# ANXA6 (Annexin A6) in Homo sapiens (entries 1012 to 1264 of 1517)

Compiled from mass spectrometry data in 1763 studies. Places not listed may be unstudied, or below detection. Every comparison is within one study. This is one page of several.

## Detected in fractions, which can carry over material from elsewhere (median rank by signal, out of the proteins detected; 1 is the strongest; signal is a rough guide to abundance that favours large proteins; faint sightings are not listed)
- BEAS-2B cells, cytoplasm: #140 of 3800 (1 study)
- bone marrow, extracellular vesicles: #71 of 950 (1 study)
- dermis, guanidine-extractable matrix: #27 of 140 (1 study)
- MDA-MB-231 cells, perchloric acid-soluble fraction: #54 of 540 (1 study)
- IMR-90 cells, lysosomes: #84 of 1300 (1 study)
- HEK293 cells, Sarkosyl-soluble fraction: #140 of 3300 (1 study)
- T cells, extracellular vesicles: #55 of 560 (1 study)
- BJ fibroblasts, protein aggregates: #92 of 1500 (1 study)
- liver, RIPA-soluble fraction: #110 of 2200 (1 study)
- Expi293F cells, extracellular vesicles: #130 of 2900 (1 study)
- SupT1 cells, virions (Homo sapiens with Human immunodeficiency virus 1): #48 of 370 (1 study)
- MRC-5 cells, extracellular vesicles: #73 of 860 (2 studies, 11 to 140)
- vascular smooth muscle cells, extracellular matrix: #57 of 480 (1 study)
- K562 cells, extracellular vesicles: #110 of 1700 (2 studies, 94 to 120)
- MIHA cells, extracellular vesicles: #110 of 1800 (1 study)
- cardiac progenitor cells, extracellular vesicles: #84 of 960 (2 studies, 77 to 90)
- umbilical vein endothelial cells, mitochondria: #140 of 2900 (1 study)
- seminal plasma, extracellular vesicles: #130 of 2200 (1 study)
- ARPE-19 cells, extracellular vesicles: #110 of 1700 (1 study)
- BEL-1 cells, cell surface: #130 of 2300 (1 study)
- aorta, heparin cation exchange peak: #120 of 1900 (1 study)
- HCT116 cells, cytoplasm: #140 of 2700 (1 study)
- hippocampus, RIPA buffer extract: #180 of 4200 (1 study)
- breast cancer bone metastatic cells, Dact1 condensates: #93 of 1100 (1 study)
- subventricular zone, extracellular matrix: #78 of 700 (1 study)
- REH cells, cell surface: #140 of 2300 (1 study)
- AC16 cells, extracellular vesicles: #140 of 2000 (1 study)
- dental pulp stem cells, culture medium: #150 of 2300 (1 study)
- 3D bone model, culture medium: #160 of 2300 (1 study)
- skin, amyloid fibril extract: #140 of 1900 (1 study)
- OMM2.5 cells, extracellular vesicles: #130 of 1600 (1 study)
- virions (Zaire ebolavirus with Homo sapiens): #200 of 3300 (1 study)
- RPE1 cells, DNA-protein cross-links: #160 of 2200 (1 study)
- NLF cells, plasma membrane: #230 of 4300 (1 study)
- plasma cells, cell surface: #210 of 3500 (1 study)
- HEK293F cells, cytoplasm: #260 of 5700 (1 study)
- iPSC-derived cardiac fibroblast matrix, decellularized extracellular matrix: #270 of 5700 (1 study)
- lung adenocarcinoma cell lines, membranes: #170 of 2200 (1 study)
- stomach, ultrafiltrate fraction (<10 kDa): #76 of 410 (1 study)
- H1299 cells, extracellular vesicles: #96 of 640 (1 study)
- HEK293F cells, microsomes: #220 of 3500 (1 study)
- brain, extracellular matrix: #130 of 1200 (1 study)
- NBL-S cells, plasma membrane: #270 of 4800 (1 study)
- IMR-90 cells, insoluble fraction: #330 of 7300 (1 study)
- HUVEC, extracellular vesicles (Homo sapiens with Zika virus): #100 of 660 (1 study)
- HEK293 cells, cytosol: #180 of 2200 (2 studies, 180 to 190)
- HL-60 cells, SMA-resistant membranes: #150 of 1400 (1 study)
- frontal cortex, extracellular matrix: #120 of 900 (1 study)
- SK-N-BE(2)-C cells, plasma membrane: #290 of 4900 (1 study)
- HUVEC, extracellular matrix deposit: #170 of 1700 (1 study)
- fetal cortex cerebroids, cellular CHAPS-soluble fraction: #220 of 2700 (1 study)
- RS4;11 cells, cell surface: #220 of 2600 (1 study)
- HFFF-TERT fibroblasts, cell surface: #180 of 1900 (2 studies, 100 to 260)
- frontal cortex, high-speed pellet: #140 of 1100 (1 study)
- U2OS cells, mitochondria-enriched membranes: #270 of 3900 (1 study)
- blood, depleted of abundant proteins: #120 of 710 (1 study)
- HCT116 cells, membranes: #250 of 3100 (2 studies, 69 to 420)
- SUP-B15 cells, cell surface: #220 of 2300 (1 study)
- ASC52telo cells, extracellular vesicles: #280 of 3700 (1 study)
- aortic valve, core matrisome extract: #130 of 740 (1 study)
- naive pluripotent stem cells, chromatin: #350 of 5600 (1 study)
- monocytes, cell surface: #110 of 500 (1 study)
- circulating angiogenic cells, culture medium: #160 of 1100 (1 study)
- spinal cord, insoluble fraction: #130 of 690 (1 study)
- HEK293 cells, mitochondria: #320 of 4200 (5 studies, 83 to 1500)
- substantia nigra, neuromelanin granules: #220 of 1800 (1 study)
- K562 cells, mitochondria: #300 of 3100 (1 study)
- cerebral organoids, extracellular vesicles: #190 of 1300 (1 study)
- cingulate gyrus, sarkosyl-insoluble fraction: #180 of 1100 (1 study)
- BLaER1 cells, chromatin: #370 of 4800 (1 study)
- HEK293 cells, extracellular vesicles: #150 of 770 (1 study)
- blood vessel organoids, secretome: #120 of 510 (1 study)
- urine, extracellular vesicles: #200 of 1300 (8 studies, middle half 140 to 350)
- Jurkat cells, SMA-resistant membranes: #210 of 1500 (1 study)
- lung, extracellular vesicles: #240 of 1800 (1 study)
- A3.01 cells, extracellular vesicles: #150 of 770 (1 study)
- pancreatic cancer cell lines, cell surface: #330 of 3600 (1 study)
- C-33 A cells, cytoplasm: #270 of 2300 (1 study)
- monocyte-derived macrophages, cell surface: #170 of 890 (1 study)
- Caco-2 cells, extracellular vesicles: #240 of 1700 (1 study)
- RPE1 cells, chromatin: #390 of 4600 (1 study)
- cerebrospinal fluid, extracellular vesicles: #170 of 880 (2 studies, 2 to 340)
- hemodialysis filter membrane eluate, eluate: #190 of 1000 (1 study)
- apoptotic bodies, extracellular vesicles: #280 of 2200 (1 study)
- adipocytes, mitochondria: #260 of 2000 (1 study)
- AMO-1 cells, cell surface: #300 of 2600 (3 studies, 49 to 410)
- kidney tubulointerstitium, extracellular matrix-enriched fraction: #240 of 1500 (1 study)
- endothelial cells, extracellular vesicles: #200 of 1100 (1 study)
- Huh7 cells, cytoplasm: #460 of 5700 (1 study)
- brain, sarkosyl-insoluble fraction: #310 of 2500 (1 study)
- SH-SY5Y cells, extracellular neuromelanin-like granules: #270 of 1900 (1 study)
- neuroblastoma xenograft, plasma membrane: #420 of 4300 (1 study)
- mesenchymal stem cells, culture medium: #200 of 950 (1 study)
- mesenchymal stromal cells, extracellular vesicles: #300 of 2200 (1 study)
- KOPN-8 cells, cell surface: #310 of 2100 (1 study)
- HEK293 cells, chromatin: #450 of 4500 (1 study)
- HAP1 cells, mitochondria: #360 of 2700 (1 study)
- induced pluripotent stem cells, culture medium: #270 of 1600 (1 study)
- liver, RIPA-insoluble fraction: #270 of 1600 (1 study)
- pancreatic stellate cells, culture medium: #320 of 2100 (1 study)
- bone marrow mesenchymal stromal cells, culture medium: #310 of 1900 (1 study)
- blood plasma, extracellular vesicles: #270 of 1500 (3 studies, 260 to 580)
- ARH-77 cells, cell surface: #360 of 2500 (1 study)
- neutrophils, neutrophil extracellular traps: #180 of 640 (1 study)
- SH-SY5Y cells, plasma membrane: #500 of 4600 (1 study)
- HBEC34-KT cells, culture medium: #280 of 1400 (1 study)
- adipose-derived mesenchymal stromal cells, culture medium: #220 of 880 (3 studies, 160 to 310)
- frontal cortex, sarkosyl-insoluble fraction: #350 of 2100 (1 study)
- glomerulus, extracellular matrix-enriched fraction: #250 of 1100 (1 study)
- BJAB cells, cell surface: #240 of 940 (1 study)
- ascites, extracellular vesicles: #320 of 1600 (2 studies, 120 to 510)
- Caco-2 cells, membranes: #410 of 2600 (1 study)
- middle frontal gyrus, membranes: #330 of 1700 (1 study)
- primary hepatocytes, culture medium: #240 of 870 (1 study)
- K562 cells, mitochondria insoluble fraction: #440 of 2700 (1 study)
- HEK293T cells, lysosomes: #440 of 2600 (1 study)
- Kelly cells, plasma membrane: #500 of 3400 (1 study)
- fibroblasts, mitochondria: #420 of 2300 (1 study)
- RL95-2 cells, extracellular vesicles: #330 of 1400 (1 study)
- MCF7 cells, nucleus: #280 of 980 (1 study)
- MDA-MB-231 cells, culture medium: #490 of 2800 (2 studies, 290 to 690)
- blood plasma, depleted of abundant proteins: #390 of 1800 (2 studies, 160 to 630)
- PANC-1 cells, extracellular vesicles: #480 of 2500 (1 study)
- adipocytes, culture medium: #380 of 1600 (1 study)
- HUVEC, culture medium: #540 of 3100 (1 study)
- HEK293 cells, nucleoplasm: #570 of 3400 (1 study)
- keratinocytes, culture medium: #370 of 1400 (2 studies, 290 to 440)
- fetal cortex cerebroids, insoluble extracellular matrix fraction: #500 of 2500 (1 study)
- HEK293T cells, FUS droplets: #490 of 2400 (1 study)
- BEAS-2B cells, nucleus: #600 of 3600 (1 study)
- SW480 cells, culture medium: #610 of 3700 (2 studies, 310 to 900)
- colorectal cancer cell lines, culture medium: #650 of 4100 (1 study)
- HEK293T cells, culture medium: #400 of 1600 (1 study)
- brain microvascular endothelial cells, extracellular vesicles: #400 of 1500 (3 studies, 140 to 500)
- HEK293 cells, exported nanoparticle-condensate complexes: #520 of 2500 (1 study)
- MDA-MB-231 cells, membranes: #690 of 4300 (1 study)
- lung, insoluble fraction: #390 of 1400 (1 study)
- induced pluripotent stem cells, mitochondria-enriched membranes: #610 of 3300 (1 study)
- amniotic fluid, extracellular vesicles: #690 of 4100 (2 studies, 380 to 1000)
- HCT116 cells, nucleus: #700 of 4100 (2 studies, 370 to 1000)
- lung cancer cell lines, culture medium: #720 of 4100 (1 study)
- KE-37 cells, centrosomes: #610 of 3000 (1 study)
- U2OS cells, nucleus: #650 of 3100 (1 study)
- pancreatic cancer cell lines, culture medium: #770 of 4100 (1 study)
- HEK293 cells, culture medium: #610 of 2500 (1 study)
- H1299 cells, nuclear inclusions: #700 of 3300 (1 study)
- SEM cells, cell surface: #600 of 2400 (1 study)
- pancreatic cancer cell lines, nucleus: #660 of 2800 (1 study)
- fetal cortex cerebroids, soluble ECM fraction: #730 of 2800 (1 study)
- IMR-5 cells, plasma membrane: #920 of 4500 (1 study)
- SH-SY5Y cells, mitochondria: #770 of 3000 (1 study)
- P493-6 cells, membranes: #760 of 2700 (1 study)
- ARPE-19 cells, early endosomes: #750 of 2600 (1 study)
- bronchial epithelial cells, mucus: #940 of 4000 (1 study)
- 16HBE14o- cells, microvesicles (Homo sapiens with Mycobacteroides abscessus): #1100 of 4500 (1 study)
- 16HBE14o- cells, microvesicles: #1100 of 3800 (1 study)
- A549 cells, late endosomes (Homo sapiens with Influenza A virus): #1600 of 7200 (1 study)
- A549 cells, early endosomes (Homo sapiens with Influenza A virus): #2200 of 7400 (1 study)

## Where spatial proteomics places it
- cytoplasm: MRC-5 cells, fibroblasts, liver
- cytosol: U2OS cells, HFFF2 cells, HEK293 cells, SGBS adipocytes, SGBS preadipocytes, THP-1 cells, CFBE41o- cells, A549 cells

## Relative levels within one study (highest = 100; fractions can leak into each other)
- kidney cancer cell lines 100, pleura cancer cell lines 95, soft tissue cancer cell lines 94, bone cancer cell lines 83, down to esophagus cancer cell lines 13
- breast cancer cell lines 100, endometrium cancer cell lines 87, bone cancer cell lines 76, soft tissue cancer cell lines 69, down to biliary tract cancer cell lines 8
- HBMEC/ciB cells plasma membrane 100, hCMEC/D3 cells plasma membrane 80, HBMEC/ciB cells crude membranes 46, hCMEC/D3 cells crude membranes 41
- SK-BR-3 cells 100, HCC1187 cells 60, LCC2 cells 56, HCC1569 cells 48, down to HCC70 cells 20
- T47D cells 100, MDA-MB-157 cells 91, HCC1419 cells 75, CAL-51 cells 35, down to BT-20 cells 22
- MDA-MB-453 cells 100, HCC2157 cells 70, SUM185PE cells 63, MDA-MB-231 cells 23, down to HCC1937 cells 17
- MDA-MB-453 cells 100, HCC2157 cells 89, SUM185PE cells 83, MDA-MB-231 cells 61, down to HCC1937 cells 31
- neural progenitor cells 100, induced pluripotent stem cells 90, cortical neurons 35
- hepatocytes 100, hepatic stellate cells 86, Kupffer cells 70, liver sinusoidal endothelial cells 25
- foreskin fibroblasts 100, embryoid bodies 32, induced pluripotent stem cells 18
- induced pluripotent stem cells 100, RKO cells 79, HT-29 cells 17
- foreskin fibroblasts 100, embryoid bodies 37, embryonic stem cells 33
- foreskin fibroblasts 100, embryoid bodies 50, embryonic stem cells 36
- EBV B lymphoblastoid cells cell surface 100, TOM-1 cells cell surface 77, BV-173 cells cell surface 40, REH cells cell surface 29, down to SEM cells cell surface 4
- MDA-MB-415 cells 100, T47D cells 53, HCC1937 cells 13, BT-20 cells 8, down to MCF7 cells 1
- subcutis 100, dermis 94, epidermis 12, stratum corneum 5
- dermal fibroblasts extracellular vesicles 100, adipose-derived mesenchymal stromal cells extracellular vesicles 44, dermal fibroblasts culture medium 1
- SD-1 cells 100, Kasumi-1 cells 81, U-937 cells 66, PLB-985 cells 58, down to HL-60 cells 1
- SK-MEL-3 cells 100, SK-MEL-1 cells 67, RPMI-7951 cells 65, SH-4 cells 52, down to A375 cells 12
- TALL-104 cells 100, CCRF-SB cells 94, COG-LL-356h cells 78, CCRF-HSB-2 cells 62, down to MHH-CALL-4 cells 10
- CCRF-SB cells 100, COG-LL-356h cells 85, TALL-104 cells 71, Jurkat cells 58, down to MHH-CALL-4 cells 10
- MDA-MB-231 cells extracellular vesicles 100, ZR-75 cells extracellular vesicles 62, MDA-MB-453 cells extracellular vesicles 43, MCF7 cells extracellular vesicles 17
- SU.86.86 cells 100, COR-L24 cells 88, TT cells 55, KYSE-270 cells 22
- foreskin fibroblasts 100, 2102Ep cells 43, embryonic stem cells 12
- spinal cord 100, cerebellar cortex 57, dorsal subventricular zone 51, cerebellar white matter 51, down to subplate 13
- SK-BR-3 cells membranes 100, Caco-2 cells membranes 50
- HFE cells 100, NUGC cells 1
- HUVEC 100, iPSC-derived endothelial cells 75, induced pluripotent stem cells 9
- fractions of trophectoderm stem cells: extracellular vesicles 100, whole 35, nanovesicles 1
- Jurkat cells 100, HEK293T cells 39, SK-N-AS cells 31, CAL-33 cells 3
- adipocytes 100, white adipose tissue 48, stromal vascular fraction 43
- RPE1 cells 100, U2OS cells 45, HEK293T cells 29, HCT116 cells 21
- HuH-6 cells 100, SNU-387 cells 84, SNU-182 cells 58, HLF cells 50, down to PLC/PRF/5 cells 1
- Jurkat cells 100, LPS141 cells 97, BLM cells 75, NCI-H2030 cells 70, down to SK-MEL-2 cells 1
- cancer-associated fibroblasts culture medium 100, lung cancer cell lines culture medium 35, colorectal cancer cell lines culture medium 32, pancreatic cancer cell lines culture medium 29
- SW1990 cells 100, MIA PaCa-2 cells 53, PANC-1 cells 23, AsPC-1 cells 4, down to Panc 10.05 cells 1
- Jurkat cells 100, GAMG cells 84, U2OS cells 55, HepG2 cells 46, down to K562 cells 10
- Huh-6 cells 100, SNU-387 cells 82, SNU-182 cells 58, HLF cells 50, down to PLC/PRF/5 cells 1
- NCI-H23 cells culture medium 100, NCI-H1437 cells culture medium 39, NCI-H1975 cells culture medium 6
- astrocytes 100, GIN8 cells 31, GIN31 cells 30, GIN28 cells 22
- astrocytes membranes 100, GIN8 cells membranes 77, GIN28 cells membranes 57, GIN31 cells membranes 40
- pancreatic stellate cells 100, PANC-1 and stellate cell co-culture 65, PANC-1 cells 27
- pancreatic stellate cells 100, PANC-1 and stellate cell co-culture 24, PANC-1 cells 11
- KURAMOCHI cells 100, SK-OV-3 cells 73, OVSAHO cells 72, IGROV1 cells 46, down to NIH:OVCAR-3 cells 7
- gastric tumor tissue immune cells 100, gastric tumor stroma 86, gastric tumor tissue 7
- fractions of DiFi cells: extracellular vesicles 100, heavy extracellular vesicles 10
- K562 cells 100, NOMO-1 cells 37, MOLM-16 cells 7
- MDA-MB-231 cells 100, BT-549 cells 67, MCF10A cells 1
- fractions of HEK293T cells: whole 100, microsomes 92, REEP5-positive ER membrane vesicles 32

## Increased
- human 22Rv1 prostate cancer cells vs human RWPE-1 benign prostate epithelial cells; 22Rv1 prostate cancer cells vs benign RWPE-1 cells, both in MEM: 4.6× (n=3)
- BRAF-inhibitor-resistant human A375R melanoma cells selected with PLX4032 vs human A375 melanoma cells; BRAF-inhibitor-resistant A375R vs parental A375, both DMSO-treated: 1.8× (n=4)
- human A673 Ewing sarcoma cells with doxycycline-inducible EWSR1-FLI1 shRNA; doxycycline-induced EWSR1-FLI1 knockdown vs untreated: 1.6× (n=3)
- ascending colon biopsies from pediatric patients; ulcerative colitis affected area vs control: 1.7× (n=30)
- human ASC/TERT1 adipose-derived mesenchymal stem cells carrying an empty vector; osteogenic induction for 14 days vs growth medium (day 0), mock control cells: 2.2× (n=3)
- human ASC/TERT1 adipose-derived mesenchymal stem cells carrying a control shRNA vector; osteogenic induction for 14 days vs growth medium (day 0), control shRNA cells: 1.7× (n=3)
- large extracellular vesicles isolated from blood plasma of healthy adults; 7 days storage vs immediate processing, citrate tube: 8.3× (n=3)
- extracellular vesicles from conditioned medium of human bone marrow mesenchymal stromal cells vs extracellular vesicles prepared from unconditioned platelet lysate-supplemented culture medium; active MSC-EV preparations vs platelet lysate EV control: 5× (n=3)
- extracellular vesicles isolated by size-exclusion chromatography from bronchoalveolar lavage fluid of adults; COPD patients vs healthy controls: 2.2× (n=11)
- human BT-549 breast cancer cells vs human MCF-10A breast epithelial cells; BT-549 triple-negative breast cancer cells vs non-tumorigenic MCF-10A cells: 120× (n=9)
- human Calu-3 cells; SARS-CoV-2 infection (24 h) vs mock: 1.4× (n=3)
- human cerebral organoids derived from stem cells; day 25 vs day 0 of differentiation: 2.4× (n=4)
- human cerebral organoids derived from stem cells; day 70 vs day 0 of differentiation: 1.3× (n=4)
- human cerebral organoids derived from stem cells; day 120 vs day 0 of differentiation: 1.5× (n=4)
- 10-week cortical organoids differentiated from human induced pluripotent stem cells vs human induced pluripotent stem cells (UCLiOO017-A-1 line); cortical organoids (BrainPhys medium) vs undifferentiated iPSCs: 2.8× (n=3)
- adipocytes differentiated in culture from stromal vascular fraction cells of human subcutaneous adipose tissue; rosiglitazone vs solvent control: 1.7× (n=7)
- embryoid bodies differentiated from human hi12 iPSCs vs human hi12 induced pluripotent stem cells; embryoid bodies vs iPSCs: 1.7× (n=3)
- embryoid bodies differentiated from human HS980 embryonic stem cells vs human HS980 embryonic stem cells; embryoid body differentiation vs undifferentiated stem cells: 1.4× (n=3)
- esophageal biopsies from people; active eosinophilic esophagitis vs controls without active disease: 2.7× (n=15)
- esophageal biopsies from humans; Barrett's esophagus vs normal esophagus: 5.2× (n=5)
- esophageal epithelial biopsies from adults; eosinophilic esophagitis vs healthy control: 1.8× (n=10)
- human EW-1 Ewing sarcoma cells with doxycycline-inducible EWSR1-FLI1 shRNA; doxycycline-induced EWSR1-FLI1 knockdown vs untreated: 1.6× (n=3)
- human EW-3 Ewing sarcoma cells with doxycycline-inducible EWSR1-ERG shRNA; doxycycline-induced EWSR1-ERG knockdown vs untreated: 2.7× (n=3)
- conditioned medium of patient-derived human glioblastoma cell lines MGG4, MGG6 and MGG8; differentiated glioma cells vs glioma stem-like cells: 16× (n=3)
- patient-derived GNS166 glioma stem cells cultured as adherent neural stem cell cultures; 5 µM FRB44 vs untreated: 1.5× (n=4)
- human H1688 small cell lung cancer cells stably expressing ZsGreen; ADAM12S overexpression vs ZsGreen control: 2.2× (n=3)
- human H1944 lung adenocarcinoma cells grown after hormone deprivation; hydrocortisone (2.75 µM, 48 h) vs vehicle: 2.8× (n=3)
- human HCC827 lung adenocarcinoma cells; gefitinib-resistant HCC827/GR vs parental HCC827: quantified only in GR resistant (n=3)
- human HEK293 cells; COX6B1 knockout vs wild type: 2× (n=3)
- human HEK293T cells; chronic heat stress 39 °C for 4 days vs 37 °C, Hsp90β knockout: 1.5× (n=3)
- human HEK293T cells; MG132 vs DMSO in cysteine-free medium: 1.5× (n=4)
- CD34-positive hematopoietic stem cells from mobilized peripheral blood of healthy donors, expanded in vitro; 14 days on 3D PDMS scaffolds vs day 0: 1.7× (n=4)
- human induced pluripotent stem cells undergoing hepatogenic differentiation; day 12 of hepatogenic differentiation vs day 0 undifferentiated: 8.3× (n=4)
- human induced pluripotent stem cells undergoing hepatogenic differentiation; day 12 of HC3X differentiation vs day 0 undifferentiated: 3.9× (n=4)
- human induced pluripotent stem cells undergoing hepatogenic differentiation; day 20 of HC3X differentiation vs day 0 undifferentiated: 2.3× (n=4)
- human HFFF-TERT fibroblasts, cell-surface glycoprotein enrichment; vaccinia virus infection (18 h) vs mock: 1.3× (n=2)
- human HL-60 cells; ATRA (10 µM, 72 h) vs no ATRA, wild type: 2.5× (n=2)
- human HL-60 clone 15 cells; sodium butyrate (0.5 mM, 5 days) vs undifferentiated: 1.9× (n=4)
- human HL-60 clone 15 cells; sodium butyrate plus IL-5 (5 days) vs undifferentiated: 1.9× (n=4)
- human HT-1080 cells; PSTK knockout vs wild type: 1.8× (n=5)
- human HT-1080 cells; PSTK knockout vs wild type, both treated with BSO: 2× (n=5)
- human hTERT RPE-1 retinal pigment epithelial cells; ionizing radiation-induced senescence vs proliferating cells: 1.8× (n=4)
- human Huh7.5 hepatoma cells transduced with lentivirus; Zika virus infection vs mock, in empty-vector control cells: 2× (n=4)
- induced hepatocytes differentiated from human iPSCs in culture vs human induced pluripotent stem cells; induced hepatocytes vs iPSCs, both control: 3.9× (n=5)